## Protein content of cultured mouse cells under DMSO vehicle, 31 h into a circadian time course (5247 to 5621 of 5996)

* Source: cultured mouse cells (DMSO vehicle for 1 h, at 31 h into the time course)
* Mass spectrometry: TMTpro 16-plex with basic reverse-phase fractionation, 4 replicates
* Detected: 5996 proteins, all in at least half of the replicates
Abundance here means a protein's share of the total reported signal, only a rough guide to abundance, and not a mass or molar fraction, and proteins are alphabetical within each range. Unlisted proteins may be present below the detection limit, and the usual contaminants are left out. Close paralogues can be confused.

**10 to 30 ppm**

* Abcb1b
* Acss2
* Ap4b1
* Clk3
* Cpeb4
* Ctla2a
* Cyp2d22
* Dera
* Dhx16
* Dimt1
* Dtd1
* Eogt
* Etfbkmt
* Exosc8
* Fmo5
* Galns
* Hist1h2af
* Ift57
* Itga7
* Jade3
* Jund
* Kbtbd2
* Mau2
* Mrpl55
* Naa30
* Pam
* Plce1
* Poldip2
* Ppp4c
* Prkrip1
* Rbm34
* Reep4
* Rnf25
* Rsrc1
* Rybp
* Sh3tc1
* Tecpr1
* Tmem87b
* Trmt10a
* Tspo
* Ube2l6
* Unk
* Zc3h13
* Zmat2

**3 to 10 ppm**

* Aagab
* Aatf
* Abcb1a
* Ablim2
* Acad10
* Acad12
* Actr3b
* Actr8
* Adck5
* Akap8l
* Akt3
* Alyref2
* Antkmt
* Ap4m1
* Aph1a
* Arhgap23
* Arl14ep
* Arl5a
* Atad2b
* Atp5mj
* Atrnl1
* B3galt6
* Bag4
* Baz2a
* Bloc1s1
* Bms1
* Bola3
* Borcs7
* Brap
* Brms1l
* Brwd3
* Cacnb3
* Calcoco1
* Capn15
* Casp1
* Ccdc9
* Ccnd2
* Ccnt2
* Cda
* Cdc26
* Cdc34b
* Cdc42ep4
* Cdkn2b
* Cdkn2c
* Cep290
* Cetn2
* Cggbp1
* Chac2
* Chpf2
* Chst14
* Clp1
* Csnk1d
* Ctif
* Ctsf
* Cul9
* Cyp4f17
* D8Ertd738e
* Dars2
* Dcaf11
* Dcaf6
* Ddx10
* Ddx19b
* Dennd5b
* Dgke
* Dhx35
* Dhx37
* Dip2a
* Dnaaf5
* Dnajb14
* Dnajc24
* Dock9
* Dpy19l1
* Dxo
* Dync2i1
* Ecsit
* Eef2k
* Eif1a
* Eml4
* Eno2
* Enpp5
* Epc2
* Erc2
* Ercc1
* Ercc5
* Erg28
* Esr1
* Etnk1
* Etv6
* Exosc1
* Exosc7
* Fadd
* Fam184a
* Farp2
* Fbxo2
* Fbxo28
* Fbxw8
* Fem1b
* Fez2
* Fig4
* Filip1
* Foxa2
* Foxk2
* Fras1
* Gadd45gip1
* Galnt18
* Gemin8
* Gfod1
* Gk
* Gle1
* Glmn
* Glrx3
* Gnptg
* Gpam
* Gpc1
* Gprin3
* Gtf2h1
* Gtf2h2
* Gtf3c2
* H2-Q7
* Has1
* Hmg20a
* Hoxb6
* Hpf1
* Hsf1
* Ift56
* Iigp1c
* Ints2
* Irf2bp1
* Itga11
* Jpt1
* Kansl3
* Klc3
* Klhl13
* Kyat3
* Lcmt1
* Limd2
* Lrp6
* Lrrc41
* Lrriq1
* Madd
* Map4k3
* Mapk12
* Mapk9
* Med28
* Mettl15
* Mettl3
* Mideas
* Mier1
* Mif
* Mlst8
* Mmp3
* Mocos
* Mpdu1
* Mphosph6
* Mrpl34
* Mrpl42
* Mrps11
* Msra
* Mtif2
* Mtmr12
* Mtmr2
* Naa12
* Nab2
* Nacc2
* Ncdn
* Ncoa2
* Nek1
* Nfib
* Nhsl3
* Nipsnap1
* Nol10
* Nol9
* Nom1
* Nsun6
* Nt5dc2
* Nudt19
* Nudt7
* Nyap1
* Oard1
* Oas2
* Orc2
* P2rx4
* P33monox
* Pag1
* Pak3
* Pcdh19
* Pcmtd2
* Pde12
* Pex16
* Pex7
* Phc2
* Phrf1
* Pigo
* Pih1d1
* Pik3cb
* Pja1
* Plcb1
* Plcb4
* Plekhf2
* Plekhh2
* Pmm1
* Pnpo
* Podn
* Pold2
* Polr1c
* Polr1g
* Polr2e
* Polr2i
* Ppih
* Ppp1r11
* Ppp1r13b
* Ppp1r13l
* Prkd2
* Prpf18
* Prpsap1
* Prpsap2
* Prxl2a
* Psmg2
* Ptpmt1
* Pwwp3b
* Pyroxd2
* Q80WR5 – UPF0688 protein C1orf174 homolog
* Q922M7 – Ashwin
* Q9CQ90 – Uncharacterized protein C9orf85 homolog
* Rab6b
* Rabac1
* Ralbp1
* Ramac
* Rap2a
* Rbm15b
* Recql
* Reps2
* Rgp1
* Rnf2
* Rnf5
* Rpl36
* Rps6ka5
* Rps6kb2
* Rreb1
* Rrm2b
* Sap130
* Sar1b
* Sdad1
* Sdf4
* Sdhaf2
* Sdhaf4
* Selenon
* Sema3f
* Sestd1
* Setd6
* Sgo2b
* Sh3rf1
* Slc25a19
* Slc25a25
* Slc25a36
* Slc25a40
* Slc29a1
* Slc7a5
* Smarcd3
* Smim26
* Smurf2
* Snupn
* Sowahd
* Spindoc
* Spout1
* Spryd3
* Spryd4
* Sptbn4
* Srek1
* Srfbp1
* Srgap1
* Srxn1
* St3gal1
* Steep1
* Stx18
* Syde1
* Syf2
* Synj2
* Taf4
* Tasor
* Tbc1d12
* Timmdc1
* Tle1
* Tm7sf2
* Tmco3
* Tmem259
* Tmem63b
* Tmem94
* Tnfrsf10b
* Tnfrsf1b
* Tor3a
* Tpx2
* Trabd
* Trappc10
* Trpc4ap
* Tsc22d1
* Tsen2
* Ttc17
* Ttc7a
* Tubb3
* Uba52
* Ubtd2
* Ugt1a6b
* Unc119b
* Urod
* Usp11
* Usp36
* Vhl
* Vldlr
* Vmp1
* Vps72
* Wdr24
* Wdr45
* Wipf1
* Wipf3
* Xpo6
* Zfc3h1
* Zfp512b
* Zfp947
* Zfp970
* Zfx
* Zmym2
* Zmym4
* Znf143
* Znf318
* Znf652
* Znf746
* Znf771
* Znf787
* Znhit6
* Zscan25